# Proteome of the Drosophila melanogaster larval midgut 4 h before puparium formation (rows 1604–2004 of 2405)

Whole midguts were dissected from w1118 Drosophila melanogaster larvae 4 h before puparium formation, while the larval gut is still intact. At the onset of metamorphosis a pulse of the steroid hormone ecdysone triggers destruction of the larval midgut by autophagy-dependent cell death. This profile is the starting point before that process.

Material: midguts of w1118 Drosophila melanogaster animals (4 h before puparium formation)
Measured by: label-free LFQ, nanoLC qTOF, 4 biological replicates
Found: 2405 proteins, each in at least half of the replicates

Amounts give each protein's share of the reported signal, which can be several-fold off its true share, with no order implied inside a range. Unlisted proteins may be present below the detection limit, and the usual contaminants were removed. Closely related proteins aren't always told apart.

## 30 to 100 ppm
gene	description
A0A0B4KG24	Kinesin heavy chain 73, isoform D
AAL68260.1	
Acn	Acinus, isoform A
AdenoK	Adenosine kinase, isoform A
AGO1	Argonaute protein
AhcyL2	Adenosylhomocysteinase-like 2
alien	COP9 signalosome complex subunit 2
alpha-Cat	Catenin alpha
AMPKalpha	non-specific serine/threonine protein kinase
anon-WO0118547.268	CG7970, isoform A
Apf	Diadenosine tetraphosphate hydrolase
Arf6	ADP-ribosylation factor 6
Arp10	Actin-related protein 10, isoform A
Atg4a	Autophagy-related 4a, isoform B
Atg9	CG3615, partial
ATP6AP2	ATPase H(+)-transporting accessory protein 2
ATP7	ATP7, isoform B
Bckdhb	2-oxoisovalerate dehydrogenase subunit beta, mitochondrial
bif	Protein phosphatase 1-binding protein Bifocal
bl	HnRNP K protein homolog
BP1006	Adenosine 5'-monophosphoramidase HINT3
bsk	Stress-activated protein kinase JNK
CAP	CAP, isoform L
CASK	Peripheral plasma membrane protein CASK
casp	Caspar, isoform C
CBP	Sarcoplasmic calcium-binding protein, isoform C
Ccm3	Cerebral cavernous malformation 3 ortholog
Ccs	Superoxide dismutase
Cdc37	Hsp90 co-chaperone Cdc37
cert	Ceramide transfer protein
CG10353-RD	Anoctamin
CG10962	SD06635p
CG11779-RB	Mitochondrial import inner membrane translocase subunit TIM44
CG11781	ER membrane protein complex subunit 6
CG11935	palmitoyl-protein hydrolase
CG12375	Beta-lactamase-like protein 2 homolog
CG1307	Probable peptidyl-tRNA hydrolase 2
CG13096	Ribosomal L1 domain-containing protein CG13096
CG13284-RB	Uncharacterized protein, isoform A
CG13657	IP12282p
CG15014	THUMP domain-containing protein 1 homolog
CG15099	Protein DOP1 homolog
CG1513-RA	Oxysterol-binding protein
CG15674-RA	Uncharacterized protein, isoform A
CG17419	Uncharacterized protein, isoform D
CG30005	IP06876p1
CG3107	Presequence protease, mitochondrial
CG4968	Ubiquitin thioesterase otubain-like
CG5340	LD12611p
CG6231-RD	CG6231, isoform A
CG6724	Ribosome biogenesis protein WDR12 homolog
CG7639	SAM50-like protein CG7639
CG8209	RE50471p
CG8230	Dymeclin
CG8399	Putative ferric-chelate reductase 1 homolog
CG9084	Phospholipid scramblase
CG9090-RA	CG9090, isoform A
CG9132	NECAP-like protein CG9132
CG9175-RA	CG9175, isoform A
CG9588	26S proteasome non-ATPase regulatory subunit 9
chb	CLIP-associating protein
cindr	CIN85 and CD2AP orthologue, isoform C
Cka	Connector of kinase to AP-1, isoform G
Clbn	Ribosome quality control complex subunit NEMF homolog
ClC-b	Chloride channel protein
CLIP-190	Restin homolog
clu	Protein clueless
Cog8	Conserved oligomeric Golgi complex subunit 8
Cpr64Ab	Cuticular protein 64Ab
Cpsf6	Cleavage and polyadenylation specificity factor subunit 6
Crag	DENN domain-containing protein Crag
Creld	RE58433p
CSN3	COP9 signalosome complex subunit 3
Cyp12a5	Probable cytochrome P450 12a5, mitochondrial
Cyp4d2	Cytochrome P450 4d2
Cyp6a9	Cytochrome P450 6a9
Cyp6g1	Cytochrome P450 6g1
Daao1	RE73481p
dare	NADPH:adrenodoxin oxidoreductase, mitochondrial
Dbct	Dihydrolipoamide acetyltransferase component of pyruvate dehydrogenase complex
Dbp80	DEAD-box helicase Dbp80
Dera	CG8525, isoform A
Dg	Dystroglycan type III
Dhx15	ATP-dependent RNA helicase DHX15 homolog
Dis3	Dis3, isoform A
dlg1	Disks large 1 tumor suppressor protein
Dmel\CG10418	U6 snRNA-associated Sm-like protein LSm2
Dmel\CG11474	Sugar phosphate phosphatase
Dmel\CG11594	FGGY carbohydrate kinase domain-containing protein
Dmel\CG14715	peptidylprolyl isomerase
Dmel\CG15096	Putative inorganic phosphate cotransporter
Dmel\CG15717	CG15717-PA
Dmel\CG17266	Peptidyl-prolyl cis-trans isomerase
Dmel\CG17855	IP09645p
Dmel\CG18135	LD45843p
Dmel\CG33965	RT07682p
Dmel\CG34325	MIP06432p1
Dmel\CG5323	GEO08987p1
Dmel\CG5346	FI07970p
Dmel\CG5567	FI11325p
Dmel\CG5608	Protein VAC14 homolog
Dmel\CG5787	CG5787, isoform A
Dmel\CG7290	CG7290, isoform A
Dmel\CG7523	Transmembrane protein 192
Dmel\CG7556	CG7556, isoform A
Dmel\CG7600	Protein FAM91A1
Dmel\CG8132	omega-amidase
Dmel\CG8531	LD27406p
Dmel\CG8778	SD19268p
Dmel\CG8888	GH26015p
Dmel\CG9171	CG9171, isoform C
Dmel\CG9330	ATP-binding cassette sub-family F member 3
Dmel\CG9921	CG9921, isoform B
DnaJ-1	DnaJ protein homolog 1
Dph5	diphthine methyl ester synthase
Drice	Caspase drICE
dUTPase	Deoxyuridine triphosphatase, isoform B
Dys	Dystrophin, isoforms A/C/F/G/H
Edem2	alpha-1,2-Mannosidase
EG:140G11.5	CG3939, isoform A
EG:25E8.2	ubiquitin conjugating enzyme E2, partial
eIF-4B	Eukaryotic initiation factor 4B, isoform E
eIF2B-alpha	EIF2B-alpha protein
eIF2B-epsilon	Eukaryotic initiation factor eIF2B epsilon subunit
EloB	Elongin B
EMC4	ER membrane protein complex subunit 4
Exo84	Exo84 ortholog, isoform A
Fas2	Fasciclin-2
fs(1)N	Solute carrier family 12 member 8
Fuca	Putative alpha-L-fucosidase
fws	Conserved oligomeric Golgi complex subunit 5
galla-1	MIP18 family protein galla-1
Galphas	G protein alpha s subunit
Galt	Probable galactose-1-phosphate uridylyltransferase
Gmap	Golgi microtubule-associated protein, isoform A
Gmer	Probable GDP-L-fucose synthase
Gnpnat	Probable glucosamine 6-phosphate N-acetyltransferase
Graf	Rho GTPase-activating protein Graf
GstD3	Inactive glutathione S-transferase D3
GstD6	Glutathione S-transferase D6
hebe	GH10642p
Hexo1	beta-N-acetylhexosaminidase
Hml	Hemolectin, isoform B
Hrd3	HMG-coA reductase degradation 3, isoform A
hyd	E3 ubiquitin-protein ligase hyd
hzg	Phosphatase Herzog
if	Integrin alpha-PS2
Indy	Protein I'm not dead yet
Kaz	E3 ubiquitin-protein transferase MAEA
kermit	GH21964p
Klp98A	Kinesin-like protein Klp98A
Ktl	GH08630p
l(1)G0193	Lethal (1) G0193, isoform B
Lamtor4	Ragulator complex protein LAMTOR4 homolog
LSm7	CG13277, partial
M9PBS9	IST1 homolog
M9PGT0	Uncharacterized protein, isoform R
Marf	Transmembrane GTPase Marf
meigo	Solute carrier family 35 member B1 homolog
MESR6	LD22716p
Mi-2	Chromodomain-helicase-DNA-binding protein Mi-2 homolog
mip130	EG:86E4.4 protein
MLE	Maleless
mlt	GH13040p
Mmp1	Matrix metalloproteinase 1, isoform J
Mms19	MMS19 nucleotide excision repair protein
mon2	Protein MON2 homolog
mor	Moira, isoform B
mRpS29	Small ribosomal subunit protein mS29
mRpS9	Mitochondrial ribosomal protein S9
msps	Protein mini spindles
mt:ND1	NADH-ubiquinone oxidoreductase chain 1
mthl14	Probable G-protein coupled receptor Mth-like 14
mtSSB	Single-stranded DNA-binding protein, mitochondrial
mub	Mushroom-body expressed, isoform D
Mybbp1A	Myb-binding protein 1A
Myo28B1	Myosin 28B1, isoform A
Naxe	NAD(P)H-hydrate epimerase
Nct	Nicastrin
ND-B18	NADH dehydrogenase [ubiquinone] 1 beta subcomplex subunit 7
nes	Lysophospholipid acyltransferase 5
Nfs1	Cysteine desulfurase, mitochondrial
nito	RNA-binding protein spenito
nmd	GH08677p
Npc2d	Niemann-Pick type C-2d
Nsun2	tRNA (cytosine(34)-C(5))-methyltransferase
Nubp1	Cytosolic Fe-S cluster assembly factor Nubp1 homolog
Nubp2	Cytosolic Fe-S cluster assembly factor Nubp2 homolog
Nup133	Nuclear pore complex protein Nup133
Nup62	Nuclear pore glycoprotein p62
Nup93-1	Nuclear pore complex protein Nup93-1
obe	Obelus
ORE-8	CG7720, isoform A
ORMDL	ORM1-like protein
p38a	Mitogen-activated protein kinase p38a
Pak3	non-specific serine/threonine protein kinase
Pef	GH27120p
Pen	Importin subunit alpha
Peritrophin-15b	Peritrophin-15b, isoform B
Pex11c	Peroxin 11c, isoform A
Pex16	Peroxisomal membrane protein PEX16
Pfas	Phosphoribosylformylglycinamidine synthase
Pfdn5	Probable prefoldin subunit 5
Pfdn6	Probable prefoldin subunit 6
Pfrx-RA	MIP03150p
Pgant2	Polypeptide N-acetylgalactosaminyltransferase 2
PGRP-LB	Peptidoglycan-recognition protein LB
PIG-K	Putative GPI-anchor transamidase
PIG-O	GPI ethanolamine phosphate transferase 3, catalytic subunit
PIG-T	Phosphatidylinositol glycan anchor biosynthesis class T
Pka-R1	cAMP-dependent protein kinase type I regulatory subunit
Pli	Protein pellino
Polr2A	DNA-directed RNA polymerase II subunit RPB1
Polr2D	DNA-directed RNA polymerase II subunit Rpb4
Polr2L	DNA-directed RNA polymerases I, II, and III subunit RPABC5
Pp2B-14D	Serine/threonine-protein phosphatase 2B catalytic subunit 2
PP2C	GM14138p
PPO2	Phenoloxidase 2
Prestin	FI18412p1
primo-1	Low molecular weight phosphotyrosine protein phosphatase 1
Prx6005	Peroxiredoxin 6005
Psi	LD35640p
psidin	Phagocyte signaling-impaired protein
Ptp69D	Tyrosine-protein phosphatase 69D
puml	1-acylglycerol-3-phosphate O-acyltransferase ABHD5
Q0E8G6	CG3689, isoform C
Q0E8U2	CG9664, isoform A
Q7JWP9	RT10385p, partial
Q8MMD3	Epidermal growth factor receptor pathway substrate clone 15, isoform C
Q9VB96	Uncharacterized protein, isoform A
Q9VBS7	Uncharacterized protein, isoform B
Q9VPR5	RH74732p, partial
Q9VUQ1	CG7945, isoform B
Q9W3D6	Uncharacterized protein, isoform A
r	Multifunctional protein r
Rab3-GAP	Rab3 GTPase-activating protein non-catalytic subunit
Rae1	Protein Rae1
ras	Inosine-5'-monophosphate dehydrogenase
Ras64B	Ras-like protein 2
RhoGAP1A	Rho GTPase activating protein at 1A, isoform D
rl	Mitogen-activated protein kinase ERK-A
Rnp4F	RNA-binding protein 4F
robl	Dynein light chain roadblock
row	LD21608p
san	Probable N-acetyltransferase san
Sarm	NAD(+) hydrolase sarm1
Sec16	LP14866p
Sec5	Exocyst complex component 2
SelT	Thioredoxin reductase-like selenoprotein T homolog CG3887
Sep15	Selenoprotein F
Septin2	Septin-2
Set	Protein SET
sgll	pyridoxal 5'-phosphate synthase
Sil1	Nucleotide exchange factor Sil1
SmB	Small nuclear ribonucleoprotein-associated protein B
SmE	Probable small nuclear ribonucleoprotein E
Sou	GH10162p
Spn42Dc	Serpin 42Dc, isoform A
Spp	SD07518p
Spt-I	Serine palmitoyltransferase 1
Srp54	LD29830p
stck	LIM domain-containing protein
Stim	Stromal interaction molecule homolog
Strn-Mlck	Stretchin-Mlck, isoform T
su(f)	Protein suppressor of forked
sut1	LD44652p
sxc	BcDNA.GH04245, partial
Synj	SD04710p, partial
Tango5-RC	IP15944p
Tango9	LP09696p
Tbc1d22	LD44506p
Tbca	Tubulin-specific chaperone A
Tcs3	Probable tRNA N6-adenosine threonylcarbamoyltransferase
TfIIS	Transcription elongation factor S-II
Tom6	GEO13367p1
Tom70	FI03495p
Torsin	Torsin-like protein
tral	GH08269p
Trp1	Drosophila translocation protein 1
Trs23	Trafficking protein particle complex subunit
Tsf1	Transferrin 1, isoform A
tws	Protein phosphatase PP2A 55 kDa regulatory subunit
U2af50	Splicing factor U2AF 50 kDa subunit
Ubc7	Ubiquitin-conjugating enzyme E2 G2
UQCR-11	Cytochrome b-c1 complex subunit 6
Usp10	ubiquitinyl hydrolase 1
vig2	SD06613p
Vps26	Vacuolar protein sorting-associated protein 26
Vps28	Vacuolar protein sorting-associated protein 28 homolog
Vps4	vesicle-fusing ATPase
WASp	RE12101p
woc	Without children, isoform D
X2JDI9	Uncharacterized protein, isoform C
X2JFK0	CG8184, isoform C
yata	N-terminal kinase-like protein
YME1L	ATP-dependent zinc metalloprotease YME1L
yps	LD37574p
Zn72D	Zinc-finger protein at 72D, isoform B

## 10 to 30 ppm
gene	name
AGBE	1,4-Alpha-Glucan branching enzyme
Alg11	GDP-Man:Man(3)GlcNAc(2)-PP-Dol alpha-1,2-mannosyltransferase
anon-WO0107627.3	RE46159p
BcDNA:RE26528	RE26528p
Ccdc58	Protein MIX23
CG10062-RA	FXNA-like protease
CG14985	SD27876p
CG16804	Mevalonate kinase
CG2970	CG2970, isoform A
CG3364	GH17623p
CG5077-RF	Oxysterol-binding protein
CG5532	Transmembrane protein 14 homolog
CG5789-RA	CG5789, isoform A
CG6094	CG6094 protein
CG7627-RA	CG7627, isoform A
CG9396-RA	Mitochondrial pyruvate carrier
CG9798	Elongation of very long chain fatty acids protein
CHIP	Hsp70-interacting protein, partial
ClC-c	LD07266p, partial
Cog2	Conserved oligomeric Golgi complex subunit 2
CSN1b	COP9 signalosome complex subunit 1b
CSN6	COP9 signalosome complex subunit 6
Ctl2	Choline transporter-like 2
Ctr1B	Copper transporter 1B
Cul3	Cullin 3, isoform C
Cyp6a13	Probable cytochrome P450 6a13
Cypl	Peptidyl-prolyl cis-trans isomerase
Dhod	Dihydroorotate dehydrogenase (quinone), mitochondrial
Dmel\CG10195	RE56218p
Dmel\CG1236	Glyoxylate reductase/hydroxypyruvate reductase
Dmel\CG1246	CG1246, isoform B
Dmel\CG15814	FI05221p
Dmel\CG1671	LD47550p
Dmel\CG17047	FI18409p1
Dmel\CG17660	GH17801p
Dmel\CG2065	CG2065, isoform A
Dmel\CG3040	GM01152p
Dmel\CG32564	LD43171p
Dmel\CG4839	CG4839, isoform A
Dmel\CG6195	AT06125p
Dmel\CG7182	CG7182, isoform A
Dmel\CG7739	RE36966p
Dmel\CG8003	CG8003, isoform A
dor	Vacuolar protein sorting-associated protein 18 homolog
Dot	Dorothy, isoform A
drpr	Protein draper
Dsor1	Dual specificity mitogen-activated protein kinase kinase dSOR1
E1JGZ8	Leucine-rich repeat, isoform C
eIF2B-gamma	Eukaryotic initiation factor eIF2B gamma subunit
EMC3	ER membrane protein complex 3
ens	Ensconsin, isoform K
Ent2	Equilibrative nucleoside transporter 2, isoform A
GCS1	Glucosidase 1, isoform B
GstE10	Glutathione S transferase E10, isoform A
Hmgcl	hydroxymethylglutaryl-CoA lyase
IntS3	Integrator complex subunit 3
jagn	Protein jagunal
l(1)10Bb	Protein BUD31 homolog
l(2)tid	DnaJ homolog l(2)tid, mitochondrial
l(3)neo7	U6 snRNA-associated Sm-like protein LSm8
Lamtor2	Ragulator complex protein LAMTOR2 homolog
Larp4B	La-related protein Larp4B
LManI	Alpha-mannosidase
LPCAT	Lysophosphatidylcholine acyltransferase
LSm1	U6 snRNA-associated Sm-like protein LSm1
LysX	Lysozyme X
MAP1A	Methionine aminopeptidase 1
MFS1	Major facilitator superfamily transporter 1
mino	BcDNA.GH07066
mRpL50	Large ribosomal subunit protein mL50
msn	Misshapen, isoform A
mTor	Serine/threonine-protein kinase mTor
ncm	Pre-mRNA-splicing factor CWC22 homolog
NitFhit	Nitrilase and fragile histidine triad fusion protein NitFhit
Nrg	Neuroglian
nSMase	Putative neutral sphingomyelinase
Nup44A	Nucleoporin seh1
Obp83cd	Odorant-binding protein 83cd
Pdk	[Pyruvate dehydrogenase (acetyl-transferring)] kinase, mitochondrial
Polr2H	DNA-directed RNA polymerases I, II, and III subunit RPABC3
PP2A-B	PP2A-B, isoform C
PpD3	protein-serine/threonine phosphatase
pths	ATP-dependent RNA helicase DDX47
Pvr	Receptor protein-tyrosine kinase
Rap2l	Ras-associated protein 2-like, isoform C
RpL7-like	IP16805p
Sams	S-adenosylmethionine synthase
scramb2	Phospholipid scramblase
Septin1	Septin-1
Sip1	GH04176p
SmD3	Small nuclear ribonucleoprotein Sm D3
stmA	Protein EFR3 homolog cmp44E
Tmem208	Transmembrane protein 208
Traf-like	TNF-receptor-associated factor-like, isoform B
Tsp2A	Tetraspanin-2A
TyrRS-m	Tyrosine--tRNA ligase, mitochondrial
Ube3a	HECT-type E3 ubiquitin transferase
Ube4A	Ubiquitin conjugation factor E4 A
Ublcp1	Ubiquitin-like domain-containing CTD phosphatase 1
Ufd4	E3 ubiquitin-protein ligase Ufd4
Usp47	Ubiquitin carboxyl-terminal hydrolase 47
Yod1	Ubiquitin thioesterase Otu1
zormin	Zormin, isoform I